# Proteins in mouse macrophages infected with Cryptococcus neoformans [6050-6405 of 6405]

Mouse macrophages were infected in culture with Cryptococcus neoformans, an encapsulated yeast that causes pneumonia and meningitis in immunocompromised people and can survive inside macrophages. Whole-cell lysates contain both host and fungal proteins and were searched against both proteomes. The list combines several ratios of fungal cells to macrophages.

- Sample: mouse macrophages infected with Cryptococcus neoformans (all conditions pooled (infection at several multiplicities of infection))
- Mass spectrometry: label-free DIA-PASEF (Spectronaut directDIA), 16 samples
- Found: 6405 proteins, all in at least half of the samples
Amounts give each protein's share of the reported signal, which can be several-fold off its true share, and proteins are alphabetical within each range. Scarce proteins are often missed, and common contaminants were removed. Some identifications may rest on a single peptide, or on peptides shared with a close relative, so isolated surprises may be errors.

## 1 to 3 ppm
gene_name,protein_name,organism
Abhd1,Protein ABHD1,Mus musculus
AIM41,Altered inheritance of mitochondria protein 41,Cryptococcus neoformans
Anapc11,Anaphase-promoting complex subunit 11,Mus musculus
Anapc16,Anaphase-promoting complex subunit 16,Mus musculus
Ankrd11,Ankyrin repeat domain-containing protein 11,Mus musculus
Aptx,Aprataxin,Mus musculus
Arb2a,Cotranscriptional regulator ARB2A,Mus musculus
Arhgap21,Rho GTPase-activating protein 21,Mus musculus
Arnt,Aryl hydrocarbon receptor nuclear translocator,Mus musculus
Asf1a,Histone chaperone ASF1A,Mus musculus
Atf2,Cyclic AMP-dependent transcription factor ATF-2,Mus musculus
Atp5mc1,"ATP synthase F(0) complex subunit C1, mitochondrial",Mus musculus
Bcl2l13,Bcl-2-like protein 13,Mus musculus
Bcor,BCL-6 corepressor,Mus musculus
Bmpr2,Bone morphogenetic protein receptor type-2,Mus musculus
Brap,BRCA1-associated protein,Mus musculus
Caap1,Caspase activity and apoptosis inhibitor 1,Mus musculus
Cacul1,CDK2-associated and cullin domain-containing protein 1,Mus musculus
Camsap1,Calmodulin-regulated spectrin-associated protein 1,Mus musculus
Cask,Peripheral plasma membrane protein CASK,Mus musculus
Cbfa2t2,Protein CBFA2T2,Mus musculus
Ccdc117,Coiled-coil domain-containing protein 117,Mus musculus
Ccdc88a,Girdin,Mus musculus
Ccna2,Cyclin-A2,Mus musculus
Cct6b,T-complex protein 1 subunit zeta-2,Mus musculus
Cd300a,CMRF35-like molecule 8,Mus musculus
Cd99l2,CD99 antigen-like protein 2,Mus musculus
Cdca2,Cell division cycle-associated protein 2,Mus musculus
Cdyl,Chromodomain Y-like protein,Mus musculus
Cetn3,Centrin-3,Mus musculus
Cfb,Complement factor B,Mus musculus
Clec7a,C-type lectin domain family 7 member A,Mus musculus
CNA00530,26S proteasome regulatory subunit RPN3,Cryptococcus neoformans
CNA02980,Hemerythrin-like domain-containing protein,Cryptococcus neoformans
CNA03480,Survival factor 1,Cryptococcus neoformans
CNA04290,V-type proton ATPase subunit,Cryptococcus neoformans
CNA04600,"Single-stranded DNA binding protein, putative",Cryptococcus neoformans
CNA06440,"Nucleoporin nsp1, putative",Cryptococcus neoformans
CNA07040,Uncharacterized protein,Cryptococcus neoformans
CNA07500,UV excision repair protein RAD23,Cryptococcus neoformans
CNA07540,"88 kDa immunoreactive mannoprotein MP88, putative",Cryptococcus neoformans
CNB00330,"ATP synthase subunit delta, mitochondrial",Cryptococcus neoformans
CNB01010,Ubiquilin,Cryptococcus neoformans
CNB01290,Peptidyl-prolyl cis-trans isomerase,Cryptococcus neoformans
CNB01660,Expressed protein,Cryptococcus neoformans
CNB03810,protein-tyrosine-phosphatase,Cryptococcus neoformans
CNB04510,DNA replication licensing factor MCM6,Cryptococcus neoformans
CNC00590,"Vacuolar ATP synthase subunit d, putative",Cryptococcus neoformans
CNC00790,Nucleolar protein 12,Cryptococcus neoformans
CNC01030,Large ribosomal subunit protein bL32m,Cryptococcus neoformans
CNC01600,Translocation protein SEC66,Cryptococcus neoformans
CNC01900,"Structural constituent of ribosome, putative",Cryptococcus neoformans
CNC02620,Expressed protein,Cryptococcus neoformans
CNC02790,"Cytoplasm protein, putative",Cryptococcus neoformans
CNC03070,Ribosomal protein,Cryptococcus neoformans
CNC03380,Expressed protein,Cryptococcus neoformans
CNC04320,Glycerol-3-phosphate dehydrogenase,Cryptococcus neoformans
CNC05350,"Protein disulfide isomerase, putative",Cryptococcus neoformans
CNC05390,DUF1765-domain-containing protein,Cryptococcus neoformans
CNC06660,V-type proton ATPase subunit C,Cryptococcus neoformans
CNC07040,sphingolipid C(9)-methyltransferase,Cryptococcus neoformans
CND00920,"Mitochondrion protein, putative",Cryptococcus neoformans
CND01050,Carbamoyl phosphate synthase arginine-specific small chain,Cryptococcus neoformans
CND01660,Proteasome subunit alpha type,Cryptococcus neoformans
CND01780,RRM domain-containing protein,Cryptococcus neoformans
CND02320,V-type proton ATPase subunit a,Cryptococcus neoformans
CND02450,Acetyltransferase component of pyruvate dehydrogenase complex,Cryptococcus neoformans
CND03210,"Ran GTPase activator, putative",Cryptococcus neoformans
CND04250,methionine--tRNA ligase,Cryptococcus neoformans
CNE00550,Eukaryotic translation initiation factor 3 subunit H,Cryptococcus neoformans
CNE01010,"Importin beta-2 subunit, putative",Cryptococcus neoformans
CNE01150,"NADH-ubiquinone oxidoreductase 12 kDa subunit, mitochondrial, putative",Cryptococcus neoformans
CNE01180,Isochorismatase-like domain-containing protein,Cryptococcus neoformans
CNE01720,"Aldehyde dehydrogenase, putative",Cryptococcus neoformans
CNE04510,"(2E,6E)-farnesyl diphosphate synthase",Cryptococcus neoformans
Cnep1r1,Nuclear envelope phosphatase-regulatory subunit 1,Mus musculus
CNF01540,Eukaryotic peptide chain release factor GTP-binding subunit,Cryptococcus neoformans
CNF02720,"Actin lateral binding protein, putative",Cryptococcus neoformans
CNF02950,Pre-mRNA-splicing factor ini1,Cryptococcus neoformans
CNF03420,"Enzyme activator, putative",Cryptococcus neoformans
CNF03710,"Methylenetetrahydrofolate dehydrogenase (NAD+), putative",Cryptococcus neoformans
CNF04400,Expressed protein,Cryptococcus neoformans
CNG01980,"Carrier protein ymc2, mitochondrial, putative",Cryptococcus neoformans
CNG02290,Pre-mRNA-processing factor 17,Cryptococcus neoformans
CNG02570,Vacuolar protein sorting-associated protein 9,Cryptococcus neoformans
CNG02790,"ATP synthase F(0) complex subunit e, mitochondrial",Cryptococcus neoformans
CNG03680,ubiquitinyl hydrolase 1,Cryptococcus neoformans
CNG04210,peptide-methionine (S)-S-oxide reductase,Cryptococcus neoformans
CNG04480,"Trehalose synthase, putative",Cryptococcus neoformans
CNH00290,cyclin-dependent kinase,Cryptococcus neoformans
CNH01340,Rrp15p-domain-containing protein,Cryptococcus neoformans
CNH02170,Ubiquitin-like domain-containing protein,Cryptococcus neoformans
CNH03390,"alpha,alpha-trehalose-phosphate synthase (UDP-forming)",Cryptococcus neoformans
CNI03480,"Voltage-gated potassium channel beta-2 subunit, putative",Cryptococcus neoformans
CNI03760,Large ribosomal subunit protein mL43,Cryptococcus neoformans
CNJ00460,"C-3 sterol dehydrogenase (C-4 sterol decarboxylase), putative",Cryptococcus neoformans
CNJ01460,Dolichyl-diphosphooligosaccharide--protein glycosyltransferase subunit 1,Cryptococcus neoformans
CNJ02300,Protein transport protein SEC31,Cryptococcus neoformans
CNK00130,"Thioredoxin peroxidase, putative",Cryptococcus neoformans
CNK01140,Capsular associated protein,Cryptococcus neoformans
CNK01420,Threonine dehydratase,Cryptococcus neoformans
CNK01600,60S ribosomal export protein NMD3,Cryptococcus neoformans
CNK01740,Cystathionine beta-lyase,Cryptococcus neoformans
CNK01750,Tim44-like domain-containing protein,Cryptococcus neoformans
CNK02100,Probable electron transfer flavoprotein subunit beta,Cryptococcus neoformans
CNK02550,Glutamine-dependent NAD(+) synthetase,Cryptococcus neoformans
CNL04765,DNA-directed RNA polymerase subunit,Cryptococcus neoformans
CNL04860,"ATPase, putative",Cryptococcus neoformans
CNL05280,Uncharacterized protein,Cryptococcus neoformans
CNL06240,glutamate-5-semialdehyde dehydrogenase,Cryptococcus neoformans
CNL06640,Phospho-2-dehydro-3-deoxyheptonate aldolase,Cryptococcus neoformans
CNM00860,Anaphase-promoting complex subunit 4-like WD40 domain-containing protein,Cryptococcus neoformans
CNM00900,Glucose-methanol-choline oxidoreductase N-terminal domain-containing protein,Cryptococcus neoformans
CNM01150,Uncharacterized protein,Cryptococcus neoformans
CNM01280,"Glycerol-1-phosphatase, putative",Cryptococcus neoformans
CNM01720,S-formylglutathione hydrolase,Cryptococcus neoformans
CNM01760,26S proteasome regulatory subunit RPN2,Cryptococcus neoformans
CNN00560,YCII-related domain-containing protein,Cryptococcus neoformans
CNN00740,IMS import disulfide relay-system CHCH-CHCH-like Cx9C domain-containing protein,Cryptococcus neoformans
CNN01320,Uncharacterized protein,Cryptococcus neoformans
CNN01880,Nucleolar GTP-binding protein 1,Cryptococcus neoformans
CNN01920,RRM domain-containing protein,Cryptococcus neoformans
CNN02130,Adenosine kinase,Cryptococcus neoformans
Cnp,"2',3'-cyclic-nucleotide 3'-phosphodiesterase",Mus musculus
Crebbp,Histone lysine acetyltransferase CREBBP,Mus musculus
Cript,Cysteine-rich PDZ-binding protein,Mus musculus
Crls1,Cardiolipin synthase (CMP-forming),Mus musculus
Cry2,Cryptochrome-2,Mus musculus
Cutc,Copper homeostasis protein cutC homolog,Mus musculus
Cyfip2,Cytoplasmic FMR1-interacting protein 2,Mus musculus
D8Ertd738e,Leydig cell tumor 10 kDa protein homolog,Mus musculus
Dapk3,Death-associated protein kinase 3,Mus musculus
Dcp1a,mRNA-decapping enzyme 1A,Mus musculus
Ddx59,Probable ATP-dependent RNA helicase DDX59,Mus musculus
Dip2a,Disco-interacting protein 2 homolog A,Mus musculus
Dnah8,Dynein axonemal heavy chain 8,Mus musculus
Eapp,E2F-associated phosphoprotein,Mus musculus
Ehd2,EH domain-containing protein 2,Mus musculus
Eif4ebp2,Eukaryotic translation initiation factor 4E-binding protein 2,Mus musculus
Emsy,BRCA2-interacting transcriptional repressor EMSY,Mus musculus
Ep400,E1A-binding protein p400,Mus musculus
Epb41l1,Band 4.1-like protein 1,Mus musculus
Epb41l5,Band 4.1-like protein 5,Mus musculus
Erlec1,Endoplasmic reticulum lectin 1,Mus musculus
Etv3,ETS translocation variant 3,Mus musculus
Evi2a,Protein EVI2A,Mus musculus
Farp2,"FERM, ARHGEF and pleckstrin domain-containing protein 2",Mus musculus
Fbh1,F-box DNA helicase 1,Mus musculus
Fbxo11,F-box only protein 11,Mus musculus
Fbxo42,F-box only protein 42,Mus musculus
Fndc3a,Fibronectin type-III domain-containing protein 3A,Mus musculus
FPR2,FK506-binding protein 2,Cryptococcus neoformans
Ganc,Neutral alpha-glucosidase C,Mus musculus
Ggps1,Geranylgeranyl pyrophosphate synthase,Mus musculus
Gigyf1,GRB10-interacting GYF protein 1,Mus musculus
Glipr1,Glioma pathogenesis-related protein 1,Mus musculus
Golga1,Golgin subfamily A member 1,Mus musculus
Gpt,Alanine aminotransferase 1,Mus musculus
Gtf2h1,General transcription factor IIH subunit 1,Mus musculus
Gtf3a,Transcription factor IIIA,Mus musculus
GUA1,GMP synthase [glutamine-hydrolyzing],Cryptococcus neoformans
H2ax,Histone H2AX,Mus musculus
Hacl1,2-hydroxyacyl-CoA lyase 1,Mus musculus
Hide1,Protein HIDE1,Mus musculus
HOG1,Mitogen-activated protein kinase HOG1,Cryptococcus neoformans
Hps3,BLOC-2 complex member HPS3,Mus musculus
Ice2,Little elongation complex subunit 2,Mus musculus
Il16,Pro-interleukin-16,Mus musculus
ILV2,"Acetolactate synthase, mitochondrial",Cryptococcus neoformans
Irgm1,Immunity-related GTPase family M protein 1,Mus musculus
Itfg1,T-cell immunomodulatory protein,Mus musculus
Jade2,E3 ubiquitin-protein ligase Jade-2,Mus musculus
Kansl3,KAT8 regulatory NSL complex subunit 3,Mus musculus
Kcnab1,Voltage-gated potassium channel subunit beta-1,Mus musculus
Kctd10,BTB/POZ domain-containing adapter for CUL3-mediated RhoA degradation protein 3,Mus musculus
Kdm5a,Lysine-specific demethylase 5A,Mus musculus
Kdm6a/Uty,Lysine-specific demethylase 6A,Mus musculus
Khk,Ketohexokinase,Mus musculus
Krit1,Krev interaction trapped protein 1,Mus musculus
Limk2,LIM domain kinase 2,Mus musculus
Lin54,Protein lin-54 homolog,Mus musculus
Lrig1,Leucine-rich repeats and immunoglobulin-like domains protein 1,Mus musculus
Lrrc8d,Volume-regulated anion channel subunit LRRC8D,Mus musculus
Lrsam1,E3 ubiquitin-protein ligase LRSAM1,Mus musculus
Lsm1,U6 snRNA-associated Sm-like protein LSm1,Mus musculus
Lyrm7,Complex III assembly factor LYRM7,Mus musculus
Lyst,Lysosomal-trafficking regulator,Mus musculus
Maff,Transcription factor MafF,Mus musculus
Mapk1ip1l,MAPK-interacting and spindle-stabilizing protein-like,Mus musculus
Marf1,Meiosis regulator and mRNA stability factor 1,Mus musculus
Meaf6,Chromatin modification-related protein MEAF6,Mus musculus
Med13,Mediator of RNA polymerase II transcription subunit 13,Mus musculus
Med29,Mediator of RNA polymerase II transcription subunit 29,Mus musculus
Mff,Mitochondrial fission factor,Mus musculus
Mib2,E3 ubiquitin-protein ligase MIB2,Mus musculus
Mios,GATOR2 complex protein MIOS,Mus musculus
Mis18bp1,Mis18-binding protein 1,Mus musculus
Mprip,Myosin phosphatase Rho-interacting protein,Mus musculus
Mrnip,MRN complex-interacting protein,Mus musculus
Mrps14,Small ribosomal subunit protein uS14m,Mus musculus
Nckipsd,NCK-interacting protein with SH3 domain,Mus musculus
Ncoa7,Nuclear receptor coactivator 7,Mus musculus
Ndor1,NADPH-dependent diflavin oxidoreductase 1,Mus musculus
Nhlrc3,NHL repeat-containing protein 3,Mus musculus
Nom1,Nucleolar MIF4G domain-containing protein 1,Mus musculus
Ormdl1/Ormdl2,ORM1-like protein 1,Mus musculus
Pabir1,P2R1A-PPP2R2A-interacting phosphatase regulator 1,Mus musculus
Pacs2,Phosphofurin acidic cluster sorting protein 2,Mus musculus
PAM17,"Presequence translocated-associated motor subunit PAM17, mitochondrial",Cryptococcus neoformans
Pan2,PAN2-PAN3 deadenylation complex catalytic subunit Pan2,Mus musculus
Pank2,"Pantothenate kinase 2, mitochondrial",Mus musculus
Pank3,Pantothenate kinase 3,Mus musculus
Pde2a,"cGMP-dependent 3',5'-cyclic phosphodiesterase",Mus musculus
Pea15,Astrocytic phosphoprotein PEA-15,Mus musculus
Per1,Period circadian protein homolog 1,Mus musculus
Pex6,Peroxisomal ATPase PEX6,Mus musculus
Pgpep1,Pyroglutamyl-peptidase 1,Mus musculus
Phlpp1,PH domain leucine-rich repeat-containing protein phosphatase 1,Mus musculus
Plscr1,Phospholipid scramblase 1,Mus musculus
Plxdc1,Plexin domain-containing protein 1,Mus musculus
Pnpla2,Patatin-like phospholipase domain-containing protein 2,Mus musculus
Ppp1r13l,RelA-associated inhibitor,Mus musculus
PRP45,Pre-mRNA-processing protein 45,Cryptococcus neoformans
Prr12,Proline-rich protein 12,Mus musculus
Ptdss1,Phosphatidylserine synthase 1,Mus musculus
Ptp4a1,Protein tyrosine phosphatase type IVA 1,Mus musculus
Ptprq,Phosphatidylinositol phosphatase PTPRQ,Mus musculus
Q5XFZ0,UPF0711 protein C18orf21 homolog,Mus musculus
Q80X32,UPF0461 protein C5orf24 homolog,Mus musculus
Q9CR55,UPF0547 protein C16orf87 homolog,Mus musculus
Rad17,Cell cycle checkpoint protein RAD17,Mus musculus
Ralgapa1,Ral GTPase-activating protein subunit alpha-1,Mus musculus
Rbfox2,RNA binding protein fox-1 homolog 2,Mus musculus
Rbis,Ribosomal biogenesis factor,Mus musculus
Rc3h1,Roquin-1,Mus musculus
Rce1,CAAX prenyl protease 2,Mus musculus
Recql5,ATP-dependent DNA helicase Q5,Mus musculus
Rfx5,DNA-binding protein Rfx5,Mus musculus
Rgs19,Regulator of G-protein signaling 19,Mus musculus
Rin3,Ras and Rab interactor 3,Mus musculus
Rnf128,E3 ubiquitin-protein ligase RNF128,Mus musculus
Rnf157,E3 ubiquitin ligase Rnf157,Mus musculus
Rnf166,E3 ubiquitin-protein ligase RNF166,Mus musculus
Rnf31,E3 ubiquitin-protein ligase RNF31,Mus musculus
Romo1,Reactive oxygen species modulator 1,Mus musculus
Rras/Rras2,Ras-related protein R-Ras,Mus musculus
Samd1,Sterile alpha motif domain-containing protein 1,Mus musculus
Sar1a,Small COPII coat GTPase SAR1A,Mus musculus
Sash1,SAM and SH3 domain-containing protein 1,Mus musculus
Selenoo,"Protein adenylyltransferase SelO, mitochondrial",Mus musculus
Sfr1,Swi5-dependent recombination DNA repair protein 1 homolog,Mus musculus
Sh2b2,SH2B adapter protein 2,Mus musculus
Sike1,Suppressor of IKBKE 1,Mus musculus
Ska3,SKA complex subunit 3,Mus musculus
Slc25a25,Mitochondrial adenyl nucleotide antiporter SLC25A25,Mus musculus
Slc7a5,Large neutral amino acids transporter small subunit 1,Mus musculus
Smg1,Serine/threonine-protein kinase SMG1,Mus musculus
Sp1,Transcription factor Sp1,Mus musculus
Stk38l,Serine/threonine-protein kinase 38-like,Mus musculus
Surf1,Surfeit locus protein 1,Mus musculus
Syap1,Synapse-associated protein 1,Mus musculus
Taf1b,TATA box-binding protein-associated factor RNA polymerase I subunit B,Mus musculus
Tbc1d10a,TBC1 domain family member 10A,Mus musculus
Tbc1d2,TBC1 domain family member 2A,Mus musculus
Tcf25,Ribosome quality control complex subunit TCF25,Mus musculus
Tet3,Methylcytosine dioxygenase TET3,Mus musculus
Thap1,THAP domain-containing protein 1,Mus musculus
Tmed8,Protein TMED8,Mus musculus
Tmem115,Transmembrane protein 115,Mus musculus
Tnfrsf1b,Tumor necrosis factor receptor superfamily member 1B,Mus musculus
Tnik,Traf2 and NCK-interacting protein kinase,Mus musculus
Tonsl,Tonsoku-like protein,Mus musculus
Tpgs1,Tubulin polyglutamylase complex subunit 1,Mus musculus
Tprg1l,Tumor protein p63-regulated gene 1-like protein,Mus musculus
Traf2,TNF receptor-associated factor 2,Mus musculus
Trim24,Transcription intermediary factor 1-alpha,Mus musculus
Trim35,E3 ubiquitin-protein ligase TRIM35,Mus musculus
Trim41,E3 ubiquitin-protein ligase TRIM41,Mus musculus
Trim65,E3 ubiquitin-protein ligase TRIM65,Mus musculus
Triobp,TRIO and F-actin-binding protein,Mus musculus
Txndc15,Thioredoxin domain-containing protein 15,Mus musculus
Uaca,Uveal autoantigen with coiled-coil domains and ankyrin repeats,Mus musculus
Ubn2,Ubinuclein-2,Mus musculus
Uchl1,Ubiquitin carboxyl-terminal hydrolase isozyme L1,Mus musculus
Uqcr11,Cytochrome b-c1 complex subunit 10,Mus musculus
Usp22,Ubiquitin carboxyl-terminal hydrolase 22,Mus musculus
Vmp1,Vacuole membrane protein 1,Mus musculus
Wdr54,WD repeat-containing protein 54,Mus musculus
Wdtc1,WD and tetratricopeptide repeats protein 1,Mus musculus
Xpo6,Exportin-6,Mus musculus
Zfp36l1,mRNA decay activator protein ZFP36L1,Mus musculus
Zfp64,Zinc finger protein 64,Mus musculus
Zmym2,Zinc finger MYM-type protein 2,Mus musculus
Znf112,Zinc finger protein 112,Mus musculus
Znf143/Znf76,Zinc finger protein 143,Mus musculus
Znf462,Zinc finger protein 462,Mus musculus
Zscan21,Zinc finger and SCAN domain-containing protein 21,Mus musculus

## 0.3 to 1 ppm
gene,protein,matched_species
Acot2,"Acyl-coenzyme A thioesterase 2, mitochondrial",Mus musculus
Adcy7,Adenylate cyclase type 7,Mus musculus
Ap4m1,AP-4 complex subunit mu-1,Mus musculus
Cage1,Cancer-associated gene 1 protein homolog,Mus musculus
Chst14,Carbohydrate sulfotransferase 14,Mus musculus
CNA01180,"Serine/threonine-protein kinase, putative",Cryptococcus neoformans
CNA01350,"Splicing factor Prp8, putative",Cryptococcus neoformans
CNA03090,J domain-containing protein,Cryptococcus neoformans
CNC03680,RNase III domain-containing protein,Cryptococcus neoformans
CND01570,succinate-semialdehyde dehydrogenase [NAD(P)(+)],Cryptococcus neoformans
CND04780,Cell cycle control protein cwf19,Cryptococcus neoformans
CNE00200,"Transferase, putative",Cryptococcus neoformans
CNF00380,Uncharacterized protein,Cryptococcus neoformans
CNF01440,cAMP-independent regulatory protein pac2,Cryptococcus neoformans
CNF02270,Large ribosomal subunit protein bL21m,Cryptococcus neoformans
CNG02440,ribose-phosphate diphosphokinase,Cryptococcus neoformans
CNG03030,"S-adenosylmethionine transporter, putative",Cryptococcus neoformans
CNG04040,Uncharacterized protein,Cryptococcus neoformans
CNH03630,NADH dehydrogenase [ubiquinone] iron-sulfur protein 5,Cryptococcus neoformans
CNI02460,T-complex protein 1 subunit zeta,Cryptococcus neoformans
CNJ01040,Nucleoporin Nup54 alpha-helical domain-containing protein,Cryptococcus neoformans
CNK00220,"Cytoplasm protein, putative",Cryptococcus neoformans
CNK01230,Phosphoglycerate mutase,Cryptococcus neoformans
CNK01650,"Cytoplasm protein, putative",Cryptococcus neoformans
CNK02390,"Prefoldin, alpha subunit",Cryptococcus neoformans
CNL05350,"Phospholipase A-2-activating protein, putative",Cryptococcus neoformans
CNN00700,Programmed cell death protein 2 C-terminal domain-containing protein,Cryptococcus neoformans
Coprs,Coordinator of PRMT5 and differentiation stimulator,Mus musculus
Dctd,Deoxycytidylate deaminase,Mus musculus
Epg5,Ectopic P granules protein 5 homolog,Mus musculus
Fam118a,Protein FAM118A,Mus musculus
Fblim1,Filamin-binding LIM protein 1,Mus musculus
Figla,Factor in the germline alpha,Mus musculus
Gpr180,Integral membrane protein GPR180,Mus musculus
Mast3,Microtubule-associated serine/threonine-protein kinase 3,Mus musculus
Mecp2,Methyl-CpG-binding protein 2,Mus musculus
Mtcl2,Microtubule cross-linking factor 2,Mus musculus
Polr3gl,DNA-directed RNA polymerase III subunit RPC7-like,Mus musculus
Prkca,Protein kinase C alpha type,Mus musculus
Prkrip1,PRKR-interacting protein 1,Mus musculus
Q9CQ90,Uncharacterized protein C9orf85 homolog,Mus musculus
ROK1,ATP-dependent RNA helicase ROK1,Cryptococcus neoformans
Sema6c,Semaphorin-6C,Mus musculus
Setx,Probable helicase senataxin,Mus musculus
Slc24a5,Sodium/potassium/calcium exchanger 5,Mus musculus
Slc4a8,Electroneutral sodium bicarbonate exchanger 1,Mus musculus
Stx3,Syntaxin-3,Mus musculus
Styx,Serine/threonine/tyrosine-interacting protein,Mus musculus
TIM13,Mitochondrial import inner membrane translocase subunit TIM13,Cryptococcus neoformans
Tma7,Translation machinery-associated protein 7,Mus musculus
Tmem245,Transmembrane protein 245,Mus musculus
Tp53,Cellular tumor antigen p53,Mus musculus
Trpc4ap,Short transient receptor potential channel 4-associated protein,Mus musculus
Tspan31,Tetraspanin-31,Mus musculus
Ttf1,Transcription termination factor 1,Mus musculus
Tubgcp5,Gamma-tubulin complex component 5,Mus musculus
Vps37a,Vacuolar protein sorting-associated protein 37A,Mus musculus
Znf280d,Zinc finger protein 280D,Mus musculus
Znf451,E3 SUMO-protein ligase ZNF451,Mus musculus